# Corticosterone

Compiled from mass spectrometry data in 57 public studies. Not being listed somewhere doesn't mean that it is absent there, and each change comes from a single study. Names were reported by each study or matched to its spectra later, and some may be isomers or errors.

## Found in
- blood serum (Mus musculus)	13 studies
- blood plasma (Homo sapiens)	10 studies
- blood plasma (Mus musculus)	8 studies
- blood serum (Homo sapiens)	3 studies
- blood plasma (Rattus norvegicus)	3 studies
- lung (Mus musculus)	2 studies
- kidney (Mus musculus)	2 studies
- heart (Mus musculus)	2 studies
- right ventricle (Rattus norvegicus)	2 studies
- pancreas (Homo sapiens)	1 study
- pancreatic cyst fluid (Homo sapiens)	1 study
- blood serum (Homo sapiens with Plasmodium falciparum)	1 study
- jejunum lumen (Homo sapiens)	1 study
- urine (Homo sapiens)	1 study
- blood (Homo sapiens)	1 study
- amniotic fluid (Homo sapiens)	1 study
- blood plasma (Macaca mulatta)	1 study
- hindbrain (Mus musculus)	1 study
- blood serum (Mus musculus with Citrobacter portucalensis)	1 study
- blood plasma (Mus musculus with Plasmodium chabaudi)	1 study
- cerebrospinal fluid (Mus musculus)	1 study
- cecal contents (Mus musculus)	1 study
- liver (Mus musculus)	1 study
- spleen (Mus musculus)	1 study
- feces (Mus musculus)	1 study
- cerebral cortex (Mus musculus)	1 study
- amniotic fluid (Rattus norvegicus)	1 study
- cerebral cortex (Rattus norvegicus)	1 study

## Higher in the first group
- EDTA blood plasma of 10-month-old male db/db mice vs EDTA blood plasma of 10-month-old male db/m mice; db/db diabetic vs db/m control, both at night (ZT17): 3.6-fold (n=3)
- serum of adult male C57BL/6J mice; ozone vs air exposure, both on normal drinking water: 3.6-fold (n=8)
- serum of adult male C57BL/6J mice; antibiotic cocktail vs normal drinking water, both exposed to air: 2.6-fold (n=7)
- cerebrospinal fluid of E12.5 mouse embryos; maternal polyI:C (3 h) vs maternal saline: 5.7-fold (n=3)
- lung tissue of adult male C57BL/6J mice; ozone vs air, both on control water: 5.2-fold (n=8)
- lung tissue of adult male C57BL/6J mice; antibiotics vs control water, both in air: 2.8-fold (n=7)

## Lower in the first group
- cecum content of 12-week-old mice; simplified microbiota colonization vs germ-free: 1.9-fold (n=8)
- cecum content of 12-week-old mice; SPF microbiota colonization vs germ-free: 4.9-fold (n=7)